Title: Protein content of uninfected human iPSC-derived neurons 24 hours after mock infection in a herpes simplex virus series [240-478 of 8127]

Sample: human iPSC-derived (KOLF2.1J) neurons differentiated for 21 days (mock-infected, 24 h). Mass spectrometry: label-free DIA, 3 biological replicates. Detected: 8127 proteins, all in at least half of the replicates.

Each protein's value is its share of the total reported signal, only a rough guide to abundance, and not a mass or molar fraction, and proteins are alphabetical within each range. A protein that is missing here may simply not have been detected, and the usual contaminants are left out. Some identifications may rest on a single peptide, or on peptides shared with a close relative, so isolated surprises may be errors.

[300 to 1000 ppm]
* ACADM (Medium-chain specific acyl-CoA dehydrogenase, mitochondrial) [P11310]
* ACAT1 (Acetyl-CoA acetyltransferase, mitochondrial) [P24752]
* ACO2 (Aconitate hydratase, mitochondrial) [Q99798]
* ACTC1/ACTA2/ACTA1/… (Actin, alpha cardiac muscle 1) [P68032]
* ACTR1A (Alpha-centractin) [P61163]
* ACTR2 (Actin-related protein 2) [P61160]
* ACTR3 (Actin-related protein 3) [P61158]
* ADD1 (Alpha-adducin) [P35611]
* ADH5 (Alcohol dehydrogenase class-3) [P11766]
* AHCY (Adenosylhomocysteinase) [P23526]
* AKR1C2/AKR1C1 (Aldo-keto reductase family 1 member C2) [P52895]
* ALCAM (CD166 antigen) [Q13740]
* ALDH1A2/ALDH2 (Retinal dehydrogenase 2) [O94788]
* ALDH7A1 (Alpha-aminoadipic semialdehyde dehydrogenase) [P49419]
* ANXA2P2/ANXA2 (Putative annexin A2-like protein) [A6NMY6]
* ANXA5 (Annexin A5) [P08758]
* AP1B1/AP2B1 (AP-1 complex subunit beta-1) [Q10567]
* AP2A2/AP2A1 (AP-2 complex subunit alpha-2) [O94973]
* AP2M1 (AP-2 complex subunit mu) [Q96CW1]
* AP2S1 (AP-2 complex subunit sigma) [P53680]
* APEX1 (DNA repair nuclease/redox regulator APEX1) [P27695]
* ARF3/ARF1 (ADP-ribosylation factor 3) [P61204]
* ARL3 (ADP-ribosylation factor-like protein 3) [P36405]
* ARL6IP5 (PRA1 family protein 3) [O75915]
* ARL8A (ADP-ribosylation factor-like protein 8A) [Q96BM9]
* ARPC1A (Actin-related protein 2/3 complex subunit 1A) [Q92747]
* ARPC2 (Actin-related protein 2/3 complex subunit 2) [O15144]
* ARPC3 (Actin-related protein 2/3 complex subunit 3) [O15145]
* ATP5PB (ATP synthase peripheral stalk subunit b, mitochondrial) [P24539]
* ATP6V0D1 (V-type proton ATPase subunit d 1) [P61421]
* ATP6V1E1 (V-type proton ATPase subunit E 1) [P36543]
* BCAT1 (Branched-chain-amino-acid aminotransferase, cytosolic) [P54687]
* BLMH (Bleomycin hydrolase) [Q13867]
* C1QBP (Complement component 1 Q subcomponent-binding protein, mitochondrial) [Q07021]
* CALR (Calreticulin) [P27797]
* CANX (Calnexin) [P27824]
* CAPZA1 (F-actin-capping protein subunit alpha-1) [P52907]
* CAPZB (F-actin-capping protein subunit beta) [P47756]
* CARS1 (Cysteine--tRNA ligase, cytoplasmic) [P49589]
* CCT7 (T-complex protein 1 subunit eta) [Q99832]
* CDC42 (Cell division control protein 42 homolog) [P60953]
* CIRBP (Cold-inducible RNA-binding protein) [Q14011]
* CKAP4 (Cytoskeleton-associated protein 4) [Q07065]
* CMPK1 (UMP-CMP kinase) [P30085]
* CNDP2 (Cytosolic non-specific dipeptidase) [Q96KP4]
* COPA (Coatomer subunit alpha) [P53621]
* CORO1C (Coronin-1C) [Q9ULV4]
* COX7A2 (Cytochrome c oxidase subunit 7A2, mitochondrial) [P14406]
* CTBP1/CTBP2 (C-terminal-binding protein 1) [Q13363]
* CXADR (Coxsackievirus and adenovirus receptor) [P78310]
* CYB5R3 (NADH-cytochrome b5 reductase 3) [P00387]
* CYRIB (CYFIP-related Rac1 interactor B) [Q9NUQ9]
* DBN1 (Drebrin) [Q16643]
* DDAH1 (N(G),N(G)-dimethylarginine dimethylaminohydrolase 1) [O94760]
* DDOST (Dolichyl-diphosphooligosaccharide--protein glycosyltransferase 48 kDa subunit) [P39656]
* DDX17 (Probable ATP-dependent RNA helicase DDX17) [Q92841]
* DHCR24 (Delta(24)-sterol reductase) [Q15392]
* DHX9 (ATP-dependent RNA helicase A) [Q08211]
* DLST (Dihydrolipoyllysine-residue succinyltransferase component of 2-oxoglutarate dehydrogenase complex, mitochondrial) [P36957]
* DNM1L (Dynamin-1-like protein) [O00429]
* DYNC1LI1 (Cytoplasmic dynein 1 light intermediate chain 1) [Q9Y6G9]
* DYNLL1/DYNLL2 (Dynein light chain 1, cytoplasmic) [P63167]
* EIF5A2/EIF5A/EIF5AL1 (Eukaryotic translation initiation factor 5A-2) [Q9GZV4]
* ELAVL4 (ELAV-like protein 4) [P26378]
* EPB41L1/EPB41L3/EPB41 (Band 4.1-like protein 1) [Q9H4G0]
* ESD (S-formylglutathione hydrolase) [P10768]
* ETFA (Electron transfer flavoprotein subunit alpha, mitochondrial) [P13804]
* FABP5 (Fatty acid-binding protein 5) [Q01469]
* FAU (Ubiquitin-like FUBI-ribosomal protein eS30 fusion protein) [P62861]
* FH (Fumarate hydratase, mitochondrial) [P07954]
* FKBP3 (Peptidyl-prolyl cis-trans isomerase FKBP3) [Q00688]
* FUS (RNA-binding protein FUS) [P35637]
* GARS1 (Glycine--tRNA ligase) [P41250]
* GDAP1L1 (Ganglioside-induced differentiation-associated protein 1-like 1) [Q96MZ0]
* GET3 (ATPase GET3) [O43681]
* GLO1 (Lactoylglutathione lyase) [Q04760]
* GLOD4 (Glyoxalase domain-containing protein 4) [Q9HC38]
* GLRX3 (Glutaredoxin-3) [O76003]
* GLUD1/GLUD2 (Glutamate dehydrogenase 1, mitochondrial) [P00367]
* GNAI2 (Guanine nucleotide-binding protein G(i) subunit alpha-2) [P04899]
* GNAQ (Guanine nucleotide-binding protein G(q) subunit alpha) [P50148]
* GOT1 (Aspartate aminotransferase, cytoplasmic) [P17174]
* GPC2 (Glypican-2) [Q8N158]
* HACD3 (Very-long-chain (3R)-3-hydroxyacyl-CoA dehydratase 3) [Q9P035]
* HMGB1/HMGB1P1 (High mobility group protein B1) [P09429]
* HNRNPA0 (Heterogeneous nuclear ribonucleoprotein A0) [Q13151]
* HNRNPDL (Heterogeneous nuclear ribonucleoprotein D-like) [O14979]
* HNRNPL (Heterogeneous nuclear ribonucleoprotein L) [P14866]
* HNRNPUL2 (Heterogeneous nuclear ribonucleoprotein U-like protein 2) [Q1KMD3]
* HP1BP3 (Heterochromatin protein 1-binding protein 3) [Q5SSJ5]
* HSD17B10 (3-hydroxyacyl-CoA dehydrogenase type-2) [Q99714]
* HSDL1 (Inactive hydroxysteroid dehydrogenase-like protein 1) [Q3SXM5]
* HSPA12A (Heat shock 70 kDa protein 12A) [O43301]
* ILF2 (Interleukin enhancer-binding factor 2) [Q12905]
* IMPA1 (Inositol monophosphatase 1) [P29218]
* INS/INS-IGF2 (Insulin) [P01308]
* IPO5 (Importin-5) [O00410]
* ISYNA1 (Inositol-3-phosphate synthase 1) [Q9NPH2]
* KHDRBS1 (KH domain-containing, RNA-binding, signal transduction-associated protein 1) [Q07666]
* KLC1/KLC2 (Kinesin light chain 1) [Q07866]
* KRAS (GTPase KRas) [P01116]
* L1CAM (Neural cell adhesion molecule L1) [P32004]
* LIN28A (Protein lin-28 homolog A) [Q9H9Z2]
* LMNB1 (Lamin-B1) [P20700]
* LRRK1 (Leucine-rich repeat serine/threonine-protein kinase 1) [Q38SD2]
* MAP6 (Microtubule-associated protein 6) [Q96JE9]
* MAPRE1 (Microtubule-associated protein RP/EB family member 1) [Q15691]
* MAPRE2 (Microtubule-associated protein RP/EB family member 2) [Q15555]
* MAPRE3 (Microtubule-associated protein RP/EB family member 3) [Q9UPY8]
* MSN (Moesin) [P26038]
* MT-ATP6 (ATP synthase F(0) complex subunit a) [P00846]
* MTCH2 (Mitochondrial carrier homolog 2) [Q9Y6C9]
* MYEF2 (Myelin expression factor 2) [Q9P2K5]
* MYH10/MYH14 (Myosin-10) [P35580]
* MYO5A (Unconventional myosin-Va) [Q9Y4I1]
* NANS (N-acetylneuraminate-9-phosphate synthase) [Q9NR45]
* NAPB (Beta-soluble NSF attachment protein) [Q9H115]
* NCL (Nucleolin) [P19338]
* NME1 (Nucleoside diphosphate kinase A) [P15531]
* NRAS/HRAS (GTPase NRas) [P01111]
* NSDHL (Sterol-4-alpha-carboxylate 3-dehydrogenase, decarboxylating) [Q15738]
* OLA1 (Obg-like ATPase 1) [Q9NTK5]
* OXSR1 (Serine/threonine-protein kinase OSR1) [O95747]
* PABPC1/PABPC1L (Polyadenylate-binding protein 1) [P11940]
* PAFAH1B1 (Platelet-activating factor acetylhydrolase IB subunit beta) [P43034]
* PAFAH1B2 (Platelet-activating factor acetylhydrolase IB subunit alpha2) [P68402]
* PCBP1 (Poly(rC)-binding protein 1) [Q15365]
* PCMT1 (Protein-L-isoaspartate(D-aspartate) O-methyltransferase) [P22061]
* PDHA1/PDHA2 (Pyruvate dehydrogenase E1 component subunit alpha, somatic form, mitochondrial) [P08559]
* PDIA6 (Protein disulfide-isomerase A6) [Q15084]
* PGLS (6-phosphogluconolactonase) [O95336]
* PGM2L1 (Glucose 1,6-bisphosphate synthase) [Q6PCE3]
* PHB1 (Prohibitin 1) [P35232]
* PLD3 (5'-3' exonuclease PLD3) [Q8IV08]
* PPA1 (Inorganic pyrophosphatase) [Q15181]
* PPP1CA/PPP1CB/PPP1CC (Serine/threonine-protein phosphatase PP1-alpha catalytic subunit) [P62136]
* PRKACB/PRKACA (cAMP-dependent protein kinase catalytic subunit beta) [P22694]
* PRKAR2B (cAMP-dependent protein kinase type II-beta regulatory subunit) [P31323]
* PRMT1 (Protein arginine N-methyltransferase 1) [Q99873]
* PRXL2A (Peroxiredoxin-like 2A) [Q9BRX8]
* PSAT1 (Phosphoserine aminotransferase) [Q9Y617]
* PSMA1 (Proteasome subunit alpha type-1) [P25786]
* PSMA4 (Proteasome subunit alpha type-4) [P25789]
* PSMA6 (Proteasome subunit alpha type-6) [P60900]
* PSMA7 (Proteasome subunit alpha type-7) [O14818]
* PSMB2 (Proteasome subunit beta type-2) [P49721]
* PSMC1 (26S proteasome regulatory subunit 4) [P62191]
* PSMC2 (26S proteasome regulatory subunit 7) [P35998]
* PSMC3 (26S proteasome regulatory subunit 6A) [P17980]
* PSMC4 (26S proteasome regulatory subunit 6B) [P43686]
* PSMD11 (26S proteasome non-ATPase regulatory subunit 11) [O00231]
* PSMD2 (26S proteasome non-ATPase regulatory subunit 2) [Q13200]
* PTPA (Serine/threonine-protein phosphatase 2A activator) [Q15257]
* RAB14 (Ras-related protein Rab-14) [P61106]
* RAB3A (Ras-related protein Rab-3A) [P20336]
* RAB3D/RAB3B/RAB3C (Ras-related protein Rab-3D) [O95716]
* RACK1 (Small ribosomal subunit protein RACK1) [P63244]
* RALB/RALA (Ras-related protein Ral-B) [P11234]
* RAP1B/RAP1A (Ras-related protein Rap-1b) [P61224]
* RARS1 (Arginine--tRNA ligase, cytoplasmic) [P54136]
* RBMX/RBMXL1 (RNA-binding motif protein, X chromosome) [P38159]
* RHOA/RHOC/RHOB (Transforming protein RhoA) [P61586]
* RPL10A (Large ribosomal subunit protein uL1) [P62906]
* RPL10L/RPL10 (Ribosomal protein uL16-like) [Q96L21]
* RPL12 (Large ribosomal subunit protein uL11) [P30050]
* RPL13AP3/RPL13A (Putative ribosomal protein uL13-like) [Q6NVV1]
* RPL15 (Large ribosomal subunit protein eL15) [P61313]
* RPL18 (Large ribosomal subunit protein eL18) [Q07020]
* RPL18A (Large ribosomal subunit protein eL20) [Q02543]
* RPL21 (Large ribosomal subunit protein eL21) [P46778]
* RPL22 (Large ribosomal subunit protein eL22) [P35268]
* RPL23 (Large ribosomal subunit protein uL14) [P62829]
* RPL23A (Large ribosomal subunit protein uL23) [P62750]
* RPL24 (Large ribosomal subunit protein eL24) [P83731]
* RPL26/RPL26L1 (Large ribosomal subunit protein uL24) [P61254]
* RPL27 (Large ribosomal subunit protein eL27) [P61353]
* RPL28 (Large ribosomal subunit protein eL28) [P46779]
* RPL3 (Large ribosomal subunit protein uL3) [P39023]
* RPL30 (Large ribosomal subunit protein eL30) [P62888]
* RPL31 (Large ribosomal subunit protein eL31) [P62899]
* RPL32 (Large ribosomal subunit protein eL32) [P62910]
* RPL35 (Large ribosomal subunit protein uL29) [P42766]
* RPL35A (Large ribosomal subunit protein eL33) [P18077]
* RPL36 (Large ribosomal subunit protein eL36) [Q9Y3U8]
* RPL38 (Large ribosomal subunit protein eL38) [P63173]
* RPL7A (Large ribosomal subunit protein eL8) [P62424]
* RPL9 (Large ribosomal subunit protein uL6) [P32969]
* RPLP0 (Large ribosomal subunit protein uL10) [P05388]
* RPN1 (Dolichyl-diphosphooligosaccharide--protein glycosyltransferase subunit 1) [P04843]
* RPS11 (Small ribosomal subunit protein uS17) [P62280]
* RPS14 (Small ribosomal subunit protein uS11) [P62263]
* RPS2 (Small ribosomal subunit protein uS5) [P15880]
* RPS23 (Small ribosomal subunit protein uS12) [P62266]
* RPS24 (Small ribosomal subunit protein eS24) [P62847]
* RPS26P11/RPS26 (Putative ribosomal protein eS26-like) [Q5JNZ5]
* RPS28 (Small ribosomal subunit protein eS28) [P62857]
* RPS3A (Small ribosomal subunit protein eS1) [P61247]
* RPS4X/RPS4Y2 (Small ribosomal subunit protein eS4, X isoform) [P62701]
* RPS5 (Small ribosomal subunit protein uS7) [P46782]
* RPS8 (Small ribosomal subunit protein eS8) [P62241]
* RPSA (Small ribosomal subunit protein uS2) [P08865]
* RTN3 (Reticulon-3) [O95197]
* SAR1B (Small COPII coat GTPase SAR1B) [Q9Y6B6]
* SCRN1 (Secernin-1) [Q12765]
* SEPTIN3 (Neuronal-specific septin-3) [Q9UH03]
* SEPTIN5 (Septin-5) [Q99719]
* SEPTIN7 (Septin-7) [Q16181]
* SERPINB9 (Serpin B9) [P50453]
* SFN (14-3-3 protein sigma) [P31947]
* SFPQ (Splicing factor, proline- and glutamine-rich) [P23246]
* SHMT2 (Serine hydroxymethyltransferase, mitochondrial) [P34897]
* SLC25A11 (Mitochondrial 2-oxoglutarate/malate carrier protein) [Q02978]
* SNRPD3 (Small nuclear ribonucleoprotein Sm D3) [P62318]
* SPTBN1 (Spectrin beta chain, non-erythrocytic 1) [Q01082]
* SRP14 (Signal recognition particle 14 kDa protein) [P37108]
* SRSF2 (Serine/arginine-rich splicing factor 2) [Q01130]
* SRSF4/SRSF6 (Serine/arginine-rich splicing factor 4) [Q08170]
* ST13P5/ST13 (Putative protein FAM10A5) [Q8NFI4]
* STMN1 (Stathmin) [P16949]
* SUB1 (Activated RNA polymerase II transcriptional coactivator p15) [P53999]
* SYNCRIP (Heterogeneous nuclear ribonucleoprotein Q) [O60506]
* SYP (Synaptophysin) [P08247]
* TAGLN3 (Transgelin-3) [Q9UI15]
* TARDBP (TAR DNA-binding protein 43) [Q13148]
* TBCB (Tubulin-folding cofactor B) [Q99426]
* THY1 (Thy-1 membrane glycoprotein) [P04216]
* TMEM35A (Novel acetylcholine receptor chaperone) [Q53FP2]
* TMEM97 (Sigma intracellular receptor 2) [Q5BJF2]
* TRAP1 (Heat shock protein 75 kDa, mitochondrial) [Q12931]
* TRIM2 (Tripartite motif-containing protein 2) [Q9C040]
* TRIM28 (Transcription intermediary factor 1-beta) [Q13263]
* UBE2V2 (Ubiquitin-conjugating enzyme E2 variant 2) [Q15819]
* USP14 (Ubiquitin carboxyl-terminal hydrolase 14) [P54578]
* VAPA (Vesicle-associated membrane protein-associated protein A) [Q9P0L0]
* VPS35 (Vacuolar protein sorting-associated protein 35) [Q96QK1]
* XRCC5 (X-ray repair cross-complementing protein 5) [P13010]
* XRCC6 (X-ray repair cross-complementing protein 6) [P12956]
* YWHAH (14-3-3 protein eta) [Q04917]

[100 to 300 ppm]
* FDPS (Farnesyl pyrophosphate synthase) [P14324]